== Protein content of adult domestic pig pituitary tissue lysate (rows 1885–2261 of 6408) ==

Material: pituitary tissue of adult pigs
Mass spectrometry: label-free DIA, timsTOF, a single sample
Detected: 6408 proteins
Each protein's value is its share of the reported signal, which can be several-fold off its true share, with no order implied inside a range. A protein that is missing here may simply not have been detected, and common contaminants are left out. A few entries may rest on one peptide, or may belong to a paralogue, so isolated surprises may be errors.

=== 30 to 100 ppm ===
A0A075B7J0, Ig-like domain-containing protein
A0A088FL19, MHC class II antigen
A0A173G6G7, Septin
A0A287AKB4, non-specific serine/threonine protein kinase
A0A480ECU0, Etoposide-induced protein 2.4 homolog isoform X1
A0A480EE60, Nucleophosmin
A0A480EL17, Inactive tyrosine-protein kinase 7
A0A480EZL3, Protein PRRC2A
A0A480F2X2, Actin-related protein 2/3 complex subunit 3
A0A480F4B7, Misshapen-like kinase 1 isoform 3
A0A480HCF0, Afadin isoform X16
A0A480HD89, TGF-beta-activated kinase 1 and MAP3K7-binding protein 1
A0A480HI44, Phosphofurin acidic cluster sorting protein 1
A0A480HM82, Mitochondrial intermediate peptidase
A0A480HUN8, Dedicator of cytokinesis protein 1
A0A480I0J4, Syntaxin-binding protein 2 isoform X2
A0A480I0M5, Collagen alpha-1(IV) chain
A0A480I431, MMS19 nucleotide excision repair protein
A0A480I4L6, Dipeptidyl peptidase 3
A0A480IQK1, 1-phosphatidylinositol 4-kinase
A0A480IQM9, Angiotensin-converting enzyme
A0A480IUY9, SH3 and PX domain-containing protein 2B
A0A480IZ87, Clustered mitochondria protein homolog
A0A480IZE0, Tubulin alpha chain
A0A480JMG1, RNA-binding protein 12
A0A480K625, Plastin-1
A0A480K6U3, Polypeptide N-acetylgalactosaminyltransferase
A0A480K7U2, RING-type E3 ubiquitin transferase
A0A480KM60, Cyclin-G-associated kinase isoform 1
A0A480KQQ8, Major facilitator superfamily domain-containing protein 6
A0A480KZ82, F-box only protein 7 isoform 2
A0A480L6B3, Heme-binding protein 1
A0A480L8D4, Guanylate-binding protein 1
A0A480LCC4, Alpha-1,3/1,6-mannosyltransferase ALG2
A0A480LDN1, Macrophage-capping protein isoform 1
A0A480LDP2, Alpha-L-iduronidase
A0A480LQJ5, RNA helicase
A0A480MAC3, ADP-ribosylhydrolase ARH3
A0A480MKB0, Paladin isoform X1
A0A480PQR0, Cytochrome c oxidase subunit 7A2, mitochondrial
A0A480QI80, Serine/threonine-protein phosphatase
A0A480QJC4, NADH dehydrogenase [ubiquinone] 1 alpha subcomplex subunit 9, mitochondrial
A0A480QKH0, Alpha-(1,6)-fucosyltransferase
A0A480QPE7, 40S ribosomal protein S12
A0A480QQ61, Protein Shroom3 isoform X2
A0A480QRQ6, Ankyrin-1 isoform X15
A0A480RVB7, Eukaryotic translation initiation factor 4 gamma 3 isoform X26
A0A480S777, Putative aminopeptidase NPEPL1 isoform 2
A0A480SMZ1, Afamin
A0A480SW83, Centrosomal protein of 41 kDa isoform 1
A0A480T449, Lethal(2) giant larvae protein homolog 2
A0A480TH83, WW domain-binding protein 2
A0A480TN91, Ubiquitin-like modifier-activating enzyme 6
A0A480TNC1, Gamma-tubulin complex component 3
A0A480TQ75, Synergin gamma isoform X12
A0A480UFC4, U2 small nuclear ribonucleoprotein A
A0A480UP49, Bis(5-nucleosyl)-tetraphosphatase [asymmetrical]
A0A480UQ03, Gamma-tubulin complex component
A0A480V0W4, Trafficking protein particle complex subunit 11
A0A480V2S8, Carbohydrate sulfotransferase
A0A480V4Q3, Probable arginine--tRNA ligase, mitochondrial
A0A480VLV1, Translocation protein SEC62
A0A480WRI5, 2-oxoglutarate and iron-dependent oxygenase domain-containing protein 3 isoform 1
A0A480X406, Ubiquitin carboxyl-terminal hydrolase
A0A480X877, Transforming growth factor-beta-induced protein ig-h3
A0A480YDI5, Geranylgeranyl transferase type-2 subunit alpha
A0A480YQL4, Superoxide dismutase
A0A480ZI48, Integrin alpha-3 preproprotein
A0A480ZX57, 5-3 exoribonuclease
A0A481B2C1, non-specific serine/threonine protein kinase
A0A481DV11, Spermine synthase isoform 1
A0A4X1SFP7, NADH dehydrogenase [ubiquinone] 1 alpha subcomplex subunit 2
A0A4X1SG89, RNA-binding motif protein, X chromosome isoform 1
A0A4X1SP57, CD44 antigen
A0A4X1SU44, Ig-like domain-containing protein
A0A4X1SWH7, Transcription elongation factor SPT5
A0A4X1TC14, WASH complex subunit 4
A0A4X1TGW9, Syntaxin-binding protein 3
A0A4X1TJX6, Sorting nexin-17
A0A4X1U3B6, protein-ribulosamine 3-kinase
A0A4X1U4M8, NADH dehydrogenase [ubiquinone] 1 alpha subcomplex subunit 13
A0A4X1US08, ribose-phosphate diphosphokinase
A0A4X1UUA4, Estradiol 17-beta-dehydrogenase 8
A0A4X1V3F2, RAB19, member RAS oncogene family
A0A4X1V7Z1, Ig-like domain-containing protein
A0A4X1VDP8, ADP-ribosyl cyclase/cyclic ADP-ribose hydrolase
A0A4X1VUZ3, Cation-independent mannose-6-phosphate receptor
A0A4X1VWY2, Kallikrein B1
A0A4X1WB85, Acyl-CoA thioesterase 11
A0A8D0HYD7, Nucleotide exchange factor SIL1
A0A8D0JBE0, Aspartylglucosaminidase
A0A8D0MPF1, N-terminal amino-acid N(alpha)-acetyltransferase NatA
A0A8D0N5M5, L-xylulose reductase
A0A8D0NMA3, mRNA cap guanine-N(7) methyltransferase
A0A8D0P9E1, Transcription elongation factor
A0A8D0RQW9, Phospholipid/glycerol acyltransferase domain-containing protein
A0A8D0S555, Serine palmitoyltransferase 1
A0A8D0WSV8, Alpha-1,3-glucosyltransferase
A0A8D0Z3X0, Motile sperm domain containing 2
A0A8D0Z5J5, Large ribosomal subunit protein eL34
A0A8D1ERZ4, Protein jagunal homolog 1
A0A8D1N7K1, E3 ubiquitin-protein ligase listerin
A0A8D1NRZ0, Elongation factor 1-delta
A0A8D1SEQ6, Uncharacterized protein
A0A8D1WMH4, Inactive dipeptidyl peptidase 10
ABI1, Abl interactor 1
ACADM, Medium-chain specific acyl-CoA dehydrogenase, mitochondrial
ACSF2, Medium-chain acyl-CoA ligase ACSF2, mitochondrial
ACTBL2, Actin beta like 2
ACTR10, Actin related protein 10
ADPGK, ADP-dependent glucokinase
AGO2, Protein argonaute-2
AGR2, Anterior gradient 2, protein disulphide isomerase family member
ALDH16A1, Aldehyde dehydrogenase 16 family member A1
ALYREF, Aly/REF export factor
ANKRD50, Ankyrin repeat domain 50
AP1S3, AP complex subunit sigma
APOO, MICOS complex subunit
APP, Amyloid-beta A4 protein
ARFGEF2, ADP-ribosylation factor guanine nucleotide-exchange factor 2 (Brefeldin A-inhibited)
ARHGAP17, Rho GTPase activating protein 17
ARHGAP5, Rho GTPase activating protein 5
ARL6IP1, ADP ribosylation factor like GTPase 6 interacting protein 1
ARPC1B, Actin-related protein 2/3 complex subunit
ATP6, ATP synthase subunit a
ATP6AP2, Renin receptor
ATP7B, P-type Cu(+) transporter
ATP8, ATP synthase protein 8
ATXN2, Ataxin 2
ATXN2L, Ataxin 2 like
B3GLCT, Beta 3-glucosyltransferase
BASP1, Brain abundant membrane attached signal protein 1
BCAT1, Branched-chain-amino-acid aminotransferase
BET1, Bet1 golgi vesicular membrane trafficking protein
BRI3BP, BRI3 binding protein
BZW1, Basic leucine zipper and W2 domains 1
C2CD2L, C2CD2 like
C2CD5, C2 calcium dependent domain containing 5
C5, Complement C5
C8B, Complement component C8 beta chain
CADM1, Cell adhesion molecule 1
CADM2, Cell adhesion molecule 2
CAMK2G, calcium/calmodulin-dependent protein kinase
CAPS, Calcyphosin isoform a
CDC5L, Cell division cycle 5 like
CDIPT, CDP-diacylglycerol--inositol 3-phosphatidyltransferase
CDK5RAP3, CDK5 regulatory subunit associated protein 3
CFI, Complement factor I
CGN, Cingulin
CHMP3, Charged multivesicular body protein 3
CHMP7, Charged multivesicular body protein 7
CHN1, Chimaerin
COG5, Conserved oligomeric Golgi complex subunit 5
COL1A1, Collagen alpha-1(I) chain preproprotein
COMT, Catechol O-methyltransferase
CPPED1, Serine/threonine-protein phosphatase CPPED1
CPT1A, Carnitine palmitoyltransferase 1A (Liver)
CRBN, Protein cereblon
CROT, Carnitine O-octanoyltransferase
CRYL1, L-gulonate 3-dehydrogenase
CRYZL1, Enoyl reductase (ER) domain-containing protein
CTTN, Cortactin
DCAF11, DDB1- and CUL4-associated factor 11
DCPS, m7GpppX diphosphatase
DCTN3, Dynactin subunit 3
DDX18, ATP-dependent RNA helicase
DHRS7, Dehydrogenase/reductase 7
DNAJC5, DnaJ homolog subfamily C member 5
DOCK7, Dedicator of cytokinesis 7
DPCD, Protein DPCD
DPM3, Dolichol-phosphate mannosyltransferase subunit 3
DRG1, Developmentally regulated GTP binding protein 1
ECH1, Enoyl-CoA hydratase 1
ECI1, Enoyl-CoA delta isomerase 1
EDC4, Enhancer of mRNA-decapping protein 4
EEF1E1, Eukaryotic translation elongation factor 1 epsilon 1
EHD1, EH domain containing 1
EIPR1, EARP and GARP complex-interacting protein 1
EMC4, ER membrane protein complex subunit 4
EMD, Emerin
EML4, EMAP like 4
EPDR1, Mammalian ependymin-related protein 1
EPS15L1, Epidermal growth factor receptor pathway substrate 15 like 1
ESRP1, Epithelial splicing regulatory protein 1
ETFA, Electron transfer flavoprotein subunit alpha
EXOC2, Exocyst complex component 2
F13B, Coagulation factor XIII B chain
FAF2, FAS-associated factor 2
FAM114A1, Family with sequence similarity 114 member A1
FAM160B1, Family with sequence similarity 160 member B1
FAM162A, Protein FAM162A
FAM91A1, Family with sequence similarity 91 member A1
FBLN5, Fibulin 5
FHL1, Four and a half LIM domains 1
FLOT2, Flotillin
FN1, Fibronectin
FSD1L, Fibronectin type III and SPRY domain containing 1 like
GALE, UDP-glucose 4-epimerase
GALNT16, Polypeptide N-acetylgalactosaminyltransferase
GAPVD1, GTPase activating protein and VPS9 domains 1
GASK1B, Golgi associated kinase 1B
GBP7, Guanylate binding protein 7
GGA1, ADP-ribosylation factor-binding protein GGA1 isoform 1
GHITM, Growth hormone-inducible transmembrane protein
GNA13, G protein subunit alpha 13
GNS, N-acetylglucosamine-6-sulfatase
GOLGA3, Golgin A3
GSK3A, [tau protein] kinase
GSTZ1, maleylacetoacetate isomerase
GUK1, guanylate kinase
HDHD2, Haloacid dehalogenase-like hydrolase domain-containing protein 2
HEATR5B, HEAT repeat containing 5B
HGS, Hepatocyte growth factor-regulated tyrosine kinase substrate
HNRNPH3, Heteroous nuclear ribonucleoprotein H3
HTRA2, HtrA serine peptidase 2
INPP1, inositol-1,4-bisphosphate 1-phosphatase
IPO4, Importin 4
ISOC2, Isochorismatase domain containing 2
IST1, IST1 homolog
KCTD20, BTB/POZ domain-containing protein KCTD20 isoform X1
KDELR2, ER lumen protein-retaining receptor
KDSR, 3-dehydrosphinganine reductase
KIFAP3, Kinesin associated protein 3
KLC1, Kinesin light chain
KPNA3, Importin subunit alpha
L2HGDH, L-2-hydroxyglutarate dehydrogenase, mitochondrial
L3HYPDH, trans-L-3-hydroxyproline dehydratase
LAMA1, Laminin subunit alpha 1
LAMC1, Laminin subunit gamma-1
LAMC2, Laminin subunit gamma 2
LCLAT1, Lysocardiolipin acyltransferase 1
LIMCH1, LIM and calponin homology domains 1
LMNA, Lamin A/C
LOC100157017, Glyoxylate reductase/hydroxypyruvate reductase
LOC100157285, MICOS complex subunit
LOC100524254, NADH-cytochrome b5 reductase
LOC100525876, ATPase family AAA domain-containing protein 3
LRP8, LDL receptor related protein 8
LSAMP, Limbic system associated membrane protein
LYPLA1, Acyl-protein thioesterase 1
MAN1A1, alpha-1,2-Mannosidase
MAN1A2, alpha-1,2-Mannosidase
MAP4K5, Mitogen-activated protein kinase kinase kinase kinase
MATR3, Matrin 3
METTL7A, Methyltransferase like 7A
MFGE8, Milk fat globule EGF and factor V/VIII domain containing
MFSD10, Major facilitator superfamily domain containing 10
MGAT1, Alpha-1,3-mannosyl-glycoprotein 2-beta-N-acetylglucosaminyltransferase
MGLL, Monoglyceride lipase
MINPP1, Multiple inositol polyphosphate phosphatase 1
MOB2, MOB kinase activator 2 isoform 2
MORF4L1, Mortality factor 4 like 1
MTMR9, Myotubularin-related protein 9
MTOR, Serine/threonine-protein kinase mTOR
MYEF2, Myelin expression factor 2
MYO18A, Myosin XVIIIA
NAP1L4, Nucleosome assembly protein 1 like 4
NAPB, NSF attachment protein beta
NDUFA12, NADH dehydrogenase [ubiquinone] 1 alpha subcomplex subunit 12
NECAP2, NECAP endocytosis associated 2
NFS1, cysteine desulfurase
NHSL3, NHS like 3
NIT1, Deaminated glutathione amidase isoform X2
NME3, Nucleoside diphosphate kinase
NRAS, GTPase NRas
NRXN1, Neurexin 1
NT5DC2, 5-nucleotidase domain containing 2
OCIAD1, OCIA domain-containing protein 1
OGT, UDP-N-acetylglucosamine--peptide N-acetylglucosaminyltransferase 110 kDa subunit
OXR1, Oxidation resistance protein 1
PAAF1, Proteasomal ATPase associated factor 1
PCK2, phosphoenolpyruvate carboxykinase (GTP)
PHKA1, Phosphorylase b kinase regulatory subunit
PIK3C3, Phosphatidylinositol 3-kinase catalytic subunit type 3
PIP4K2B, Phosphatidylinositol 5-phosphate 4-kinase type-2 beta
PIP4P1, Phosphatidylinositol-4,5-bisphosphate 4-phosphatase
PITPNA, Phosphatidylinositol transfer protein alpha isoform
PITPNM1, Phosphatidylinositol transfer protein membrane associated 1
PLCXD3, Phosphatidylinositol specific phospholipase C X domain containing 3
PLEKHB2, Pleckstrin homology domain containing, family B (Evectins) member 2
PLEKHF1, Pleckstrin homology and FYVE domain containing 1
PNPO, pyridoxal 5-phosphate synthase
POLR2B, DNA-directed RNA polymerase subunit beta
PPAT, Amidophosphoribosyltransferase
PPM1E, Protein phosphatase, Mg2+/Mn2+ dependent 1E
PPP1R21, Protein phosphatase 1 regulatory subunit 21
PPP2R5E, Serine/threonine-protein phosphatase 2A 56 kDa regulatory subunit
PRKCE, protein kinase C
PRMT9, Protein arginine methyltransferase 9
PRNP, Prion protein
PTPRA, Receptor-type tyrosine-protein phosphatase alpha
PURB, Purine rich element binding protein B
RAB12, RAB12, member RAS onco family
RAB26, RAB26, member RAS onco family
RAB31, RAB31, member RAS oncogene family
RAB3B, RAB3B, member RAS oncogene family
RAB9A, RAB9A, member RAS oncogene family
RABGGTB, Geranylgeranyl transferase type-2 subunit beta
RAP1GAP, RAP1 GTPase activating protein
RDH14, Retinol dehydrogenase 14
RFX1, Regulatory factor X1
RIC8B, Synembryn
RPAP3, RNA polymerase II-associated protein 3
RPS21, 40S ribosomal protein S21
RRAGA, Ras-related GTP-binding protein
RTCA, RNA 3-terminal phosphate cyclase
RTF1, RNA polymerase-associated protein RTF1-like
SAMHD1, Deoxynucleoside triphosphate triphosphohydrolase SAMHD1
SCAMP4, Secretory carrier-associated membrane protein
SCYL1, N-terminal kinase-like protein
SCYL2, SCY1 like pseudokinase 2
SFRP1, Secreted frizzled-related protein 1
SFT2D2, Vesicle transport protein
SFXN1, Sideroflexin-1
SHOC2, Leucine-rich repeat protein SHOC-2
SIRT2, NAD-dependent protein deacetylase sirtuin-2
SLA-2, MHC class I antigen
SLA-DRA, MHC class II antigen
SLC44A4, Choline transporter-like protein
SMARCA2, SWI/SNF related, matrix associated, actin dependent regulator of chromatin, subfamily a, member 2
SMARCC2, SWI/SNF related, matrix associated, actin dependent regulator of chromatin subfamily c member 2
SMPD1, Sphingomyelin phosphodiesterase
SNRPB, Small nuclear ribonucleoprotein-associated protein
SNRPB2, Small nuclear ribonucleoprotein polypeptide B2
SNRPE, Small nuclear ribonucleoprotein E
SNX4, Sorting nexin 4
SORL1, Sortilin-related receptor
SQSTM1, Sequestosome 1
SREK1, Splicing regulatory glutamic acid and lysine rich protein 1
SRSF10, Serine and arginine rich splicing factor 10
SSRP1, FACT complex subunit SSRP1
STAU1, Double-stranded RNA-binding protein Staufen homolog 1 isoform b
STRN, Striatin
STX18, Syntaxin-18
STX3, Syntaxin 3
SUOX, sulfite oxidase
SUPT6H, Transcription elongation factor spt6
SYNE2, Spectrin repeat containing nuclear envelope protein 2
SYNRG, Synergin gamma
SYPL1, Synaptophysin like 1
SYT7, Synaptotagmin 7
TANGO2, Transport and golgi organization 2 homolog
TBC1D13, TBC1 domain family member 13
TBC1D17, TBC1 domain family member 17
TBC1D4, TBC1 domain family member 4
TBC1D9B, TBC1 domain family member 9B
TBCC, C-CAP/cofactor C-like domain-containing protein
TCERG1, Transcription elongation regulator 1
THUMPD1, THUMP domain-containing protein
TIMM44, Mitochondrial import inner membrane translocase subunit TIM44
TMEM163, Transmembrane protein 163
TOM1L1, Target of myb1 like 1 membrane trafficking protein
TOR1AIP2, Torsin 1A interacting protein 2
TP53I11, Tumor protein p53-inducible protein 11
TRAPPC8, Trafficking protein particle complex 8
TSNAX, Translin associated factor X
TUSC3, Tumor suppressor candidate 3
TWF2, Twinfilin actin binding protein 2
TXNRD2, thioredoxin-disulfide reductase
UAP1, UDP-N-acetylglucosamine pyrophosphorylase 1
UBAP2L, Ubiquitin associated protein 2-like
UBE2I, Ubiquitin conjugating enzyme E2 I
UBE2L3, Ubiquitin conjugating enzyme E2 L3
UBR4, Ubiquitin protein ligase E3 component n-recognin 4
UCKL1, Uridine-cytidine kinase
UFM1, Ubiquitin-fold modifier 1
UQCRQ, Cytochrome b-c1 complex subunit 8
USP10, Ubiquitin carboxyl-terminal hydrolase
USP8, ubiquitinyl hydrolase 1
USP9X, ubiquitinyl hydrolase 1
UXT, Ubiquitously expressed prefoldin like chaperone
VKORC1L1, vitamin-K-epoxide reductase (warfarin-sensitive)
WARS1, Tryptophan--tRNA ligase, cytoplasmic
WASF2, Wiskott-Aldrich syndrome protein family member
WDR26, WD repeat-containing protein 26
WDR77, Methylosome protein WDR77
ZW10, Zw10 kinetochore protein